Tmem19 (Transmembrane protein 19) in Mus musculus [Q91W52]

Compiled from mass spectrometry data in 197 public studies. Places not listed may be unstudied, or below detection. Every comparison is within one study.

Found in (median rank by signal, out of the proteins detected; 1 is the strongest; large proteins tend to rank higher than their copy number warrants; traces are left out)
- kidney tubules [no. 940 of 6100 (2 studies, 820 to 1100)]
- glomerulus [no. 1500 of 6100 (3 studies, 1500 to 3800)]
- hepatoma cells [no. 1900 of 8600 (1 study)]
- kidney [no. 1800 of 6300 (12 studies, middle half 1500 to 2900)]
- liver [no. 1700 of 5200 (60 studies, middle half 1100 to 2400)]
- intestinal epithelial cells [no. 2000 of 7300 (1 study)]
- gonadal white adipocytes [no. 2100 of 7600 (1 study)]
- bone marrow-derived macrophages [no. 2000 of 5700 (4 studies, 1400 to 2400)]
- small intestine epithelium [no. 1800 of 4900 (1 study)]
- sciatic nerve [no. 2200 of 7000 (3 studies, 1900 to 2700)]
- immortalized bone marrow-derived macrophages [no. 2100 of 6300 (1 study)]
- hepatocytes [no. 2000 of 5300 (4 studies, 1000 to 2500)]
- primary hepatocytes [no. 1900 of 4900 (2 studies, 1700 to 2100)]
- IMG microglial cells [no. 2600 of 7700 (2 studies, 2000 to 3100)]
- thymus [no. 2600 of 7900 (2 studies, 2200 to 3000)]
- Paneth cells (Mus musculus with Salmonella enterica) [no. 2000 of 4600 (1 study)]
- subcutaneous adipose tissue [no. 2800 of 8700 (1 study)]
- cortex [no. 2500 of 6700 (1 study)]
- spinal cord stem cell cultures [no. 2700 of 7700 (1 study)]
- intestine [no. 2700 of 8000 (1 study)]
- pancreatic islets [no. 2800 of 8500 (2 studies, 2600 to 3000)]
- dorsal root ganglion [no. 2700 of 7900 (3 studies, 2500 to 3400)]
- visceral adipose tissue [no. 3000 of 8700 (1 study)]
- paw skin [no. 2700 of 6900 (2 studies, 2600 to 2800)]
- microglia [no. 2600 of 6300 (7 studies, 1400 to 4800)]
- Y1 cells [no. 1900 of 3400 (1 study)]
- primary neurons [no. 3200 of 9200 (1 study)]
- Paneth cells [no. 2300 of 4600 (1 study)]
- embryonic fibroblasts [no. 2700 of 6500 (9 studies, middle half 1900 to 3900)]
- gastric epithelial cells [no. 2200 of 4400 (1 study)]
- thoracic aorta [no. 3000 of 7900 (1 study)]
- lymph node fibroblastic reticular cells [no. 1800 of 2800 (1 study)]
- MII oocytes [no. 2500 of 5200 (2 studies, 2100 to 3000)]
- pluripotent stem cells [no. 3000 of 7000 (1 study)]
- C2C12 cells [no. 2800 of 6100 (2 studies, 2600 to 2900)]
- T cells [no. 2300 of 4000 (1 study)]
- spinal cord macrophages [no. 3300 of 8400 (1 study)]
- fibroblasts [no. 3300 of 7900 (1 study)]
- jejunum [no. 3200 of 7600 (2 studies, 2900 to 3500)]
- late 1-cell embryo [no. 2700 of 5200 (2 studies, 2500 to 3000)]
- oocytes [no. 2600 of 4700 (2 studies, 1500 to 3600)]
- late 2-cell embryo [no. 2700 of 5200 (2 studies, 2400 to 3100)]
- brown adipose tissue [no. 2800 of 5400 (4 studies, 2600 to 4200)]
- subcutaneous white adipose tissue [no. 3200 of 6900 (2 studies, 2800 to 3700)]
- colon [no. 3800 of 9400 (2 studies, 3100 to 4500)]
- cortical astrocytes [no. 3200 of 6500 (1 study)]
- lung [no. 3800 of 9100 (3 studies, 3500 to 4900)]
- brain endothelial cells [no. 3400 of 7200 (1 study)]
- NSC-34 cells [no. 3200 of 6300 (1 study)]
- MEF cells [no. 2900 of 5100 (1 study)]
- osteoclasts [no. 2400 of 3500 (1 study)]
- epididymal white adipose tissue [no. 3400 of 6700 (2 studies, 2800 to 4000)]
- stomach [no. 3700 of 8000 (2 studies, 2500 to 4900)]
- pancreas [no. 3700 of 7400 (2 studies, 2600 to 4700)]
- pancreatic cancer cells [no. 3600 of 7100 (1 study)]
- hippocampus [no. 3300 of 6000 (7 studies, 1800 to 5700)]
- spleen [no. 3900 of 8200 (4 studies, 3400 to 4800)]
- CD4+ T cells [no. 3700 of 7200 (4 studies, 1900 to 4400)]
- hippocampal neurons [no. 3800 of 7300 (2 studies, 2200 to 5300)]
- brain [no. 3800 of 7600 (8 studies, middle half 3200 to 4700)]
- tenocytes [no. 3500 of 6200 (1 study)]
- retina [no. 3400 of 5900 (2 studies, 2600 to 4300)]
- cardiac outflow tract [no. 3600 of 6200 (1 study)]
- embryonic stem cells [no. 3400 of 5600 (4 studies, 2300 to 3900)]
- N9 microglia [no. 3700 of 6300 (1 study)]
- Neuro-2a cells [no. 4000 of 7200 (2 studies, 3900 to 4000)]
- forebrain [no. 4100 of 7600 (1 study)]
- distal colon [no. 3700 of 6000 (1 study)]
- ileum [no. 3800 of 6100 (1 study)]
- astrocytes [no. 3900 of 6400 (2 studies, 3500 to 4400)]
- cortical neurons [no. 3800 of 6000 (1 study)]
- testis [no. 5000 of 9600 (2 studies, 3000 to 6900)]
- colon epithelium (Mus musculus with Citrobacter rodentium) [no. 4100 of 6300 (1 study)]
- J774A.1 cells [no. 4000 of 5900 (1 study)]
- CD8+ T cells [no. 4600 of 7700 (3 studies, 3800 to 4800)]
- lymph node T cells [no. 4400 of 7000 (1 study)]
- B cells [no. 4500 of 7200 (2 studies, 4200 to 4800)]
- spinal cord [no. 4600 of 6900 (1 study)]
- NIH-3T3 cells [no. 4700 of 6800 (1 study)]
- striatum [no. 5200 of 7800 (3 studies, 3500 to 5300)]

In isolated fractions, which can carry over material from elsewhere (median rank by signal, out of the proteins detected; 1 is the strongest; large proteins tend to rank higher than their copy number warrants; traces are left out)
- liver, mitochondria [no. 470 of 2600 (2 studies, 380 to 550)]
- liver, membranes [no. 960 of 3500 (1 study)]
- bone marrow, membranes [no. 1800 of 8500 (1 study)]
- brain microvessels, microvascular fragments [no. 2400 of 9100 (1 study)]

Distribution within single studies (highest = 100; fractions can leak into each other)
- liver 100, kidney 81, brain 23
- fractions of 4T1 cells: 2800 g pellet 100, large extracellular vesicles 28, blebbisomes 23, small extracellular vesicles 5

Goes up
- Compound 27 Elovl1 inhibitor (5 days) vs vehicle [cytoplasmic fraction of bone marrow cells from INR leukemic mice co-cultured with bone marrow endothelial cells]: 1.8x (n=3)
- CYLD-deficient vs wild-type, day 3 of reprogramming [mouse embryonic fibroblasts and early iPSC colonies during reprogramming with Yamanaka factors]: 2.4x (n=3)
- CYLD-deficient vs wild-type, day 4 of reprogramming [mouse embryonic fibroblasts and early iPSC colonies during reprogramming with Yamanaka factors]: 1.7x (n=3)
- Elp3 knockout vs control, both DMSO [mouse EPP2 pancreatic cancer cells with doxycycline-induced Cas9]: 1.6x (n=5)
- Ctu1 knockout vs control, both with 50 nM rapamycin [mouse EPP2 pancreatic cancer cells with doxycycline-induced Cas9]: 2.3x (n=5)
- Elp3 knockout vs control, both with 50 nM rapamycin [mouse EPP2 pancreatic cancer cells with doxycycline-induced Cas9]: 2.2x (n=5)
- 50 nM rapamycin (40 h) vs DMSO in Ctu1 knockout cells [mouse EPP2 pancreatic cancer cells with doxycycline-induced Cas9]: 1.8x (n=5)
- 50 nM rapamycin (40 h) vs DMSO in Elp3 knockout cells [mouse EPP2 pancreatic cancer cells with doxycycline-induced Cas9]: 1.6x (n=5)
- differentiated enterocyte-like state (Wnt inhibition with IWP-2) vs crypt-like state (Wnt stimulation with CHIR99021) [mini-gut organoids grown from mouse Lgr5+ intestinal stem cells in Matrigel]: 1.9x (n=3)
- differentiated (Wnt inhibition, IWP-2) vs crypt-like (Wnt stimulation, CHIR99021) [mini-gut organoids grown in Matrigel from mouse Lgr5+ intestinal stem cells]: 1.9x (n=3)
- 4 weeks vs 1 week of age [kidney of C57BL/6J mice]: 2.1x (n=10)
- NPLC0393 vs no NPLC0393, both with CCl4 [liver of male C57BL/6 mice]: 1.4x (n=3)
- 4 weeks vs 1 week of age [liver of C57BL/6J mice]: 2.2x (n=10)
- Neisseria OMVs (50 µg/mL, 24 h) vs PBS [mouse macrophages in culture]: 3.2x (n=3)
- zygotene vs leptotene spermatocytes [sorted male germ cells from mouse testis]: 2x (n=3)
- hypoxia vs normoxia, wild type [murine T cells]: 1.7x (n=4)

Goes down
- LPS and IL-4 (24 h) vs naive [CD19+ B cells sorted from lymph nodes of adult C57BL/6 mice]: quantified only in naive (n=3)
- TLR9 ligand added vs none, in wild-type B cells stimulated with anti-IgM and anti-CD40 [splenic CD23+ B cells from mice, purified and stimulated in vitro]: 1.6x (n=4)
- TLR9 ligand added vs none, in Rock1 knockout B cells stimulated with anti-IgM and anti-CD40 [splenic CD23+ B cells from mice, purified and stimulated in vitro]: 1.6x (n=4)
- anti-CD40 (40 h) vs naive [B cells purified from lymph nodes of adult C57BL/6 mice]: 2.1x (n=3)
- anti-IgM (40 h) vs naive [B cells purified from lymph nodes of adult C57BL/6 mice]: 2.3x (n=3)
- anti-IgM + anti-CD40 (40 h) vs naive [B cells purified from lymph nodes of adult C57BL/6 mice]: 3.1x (n=3)
- anti-IgM + anti-CD40 + IL-4 (40 h) vs naive [B cells purified from lymph nodes of adult C57BL/6 mice]: 2.7x (n=3)
- anti-IgM + IL-4 (40 h) vs naive [B cells purified from lymph nodes of adult C57BL/6 mice]: 3.2x (n=3)
- Emc3 knockout vs floxed control [brown adipose tissue of mice]: 1.6x (n=3)
- FOXK1 overexpression vs empty vector, non-stimulated [primary CD4+ T cells from mice transduced with a Foxk1 vector vs primary CD4+ T cells from mice transduced with an empty vector]: 1.6x (n=4)
- wild-type C. rodentium-attached cells (6 dpi) vs uninfected [EpCAM+ colonic epithelial cells sorted from distal colon of C57BL/6 mice]: 1.3x (n=3)
- 48 h of epiblast-like cell induction vs untreated [mouse embryonic stem cells (E14TG2a) differentiated towards epiblast-like cells]: 2.1x (n=4)
- 72 h of epiblast-like cell induction vs untreated [mouse embryonic stem cells (E14TG2a) differentiated towards epiblast-like cells]: 2.4x (n=4)
- LPS (24 h) vs untreated, in wild type cells [immortalized adult-derived mouse microglial (IMG) cells]: 1.7x (n=3)
- LPS (24 h) vs untreated, in Kdm5b knockout cells [immortalized adult-derived mouse microglial (IMG) cells]: 1.7x (n=3)
- CCl4 vs olive oil control [liver of male C57BL/6 mice]: 1.9x (n=3)
- smooth muscle-specific LRP1 knockout vs wild type [superior mesenteric artery of 14-week-old mice]: quantified only in wild type (n=4)

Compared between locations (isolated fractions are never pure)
- brain capillary fraction vs whole brain lysate [Mus musculus]: 1.7x higher (n=4)
- cTECs vs mTECs [Mus musculus]: 1.7x lower (n=3)
- kidney vs brain [Mus musculus]: 3.4x higher (n=2)
- liver vs brain [Mus musculus]: 4.2x higher (n=2)
- nucleus vs cytosol [mouse neural stem cells]: 2.3x higher (n=4)

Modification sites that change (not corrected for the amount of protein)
- S293 phosphorylation (Q91W52): human ULK1 re-expression vs vector control, both starved in HBSS [ULK1/ULK2 double knockout mouse embryonic fibroblasts]: 4.1x higher (n=5)
- S294 phosphorylation (Q91W52): TrkC D240A;D242A knock-in vs wild type [cortex of 4-6 week-old mice]: 1.6x lower (n=4)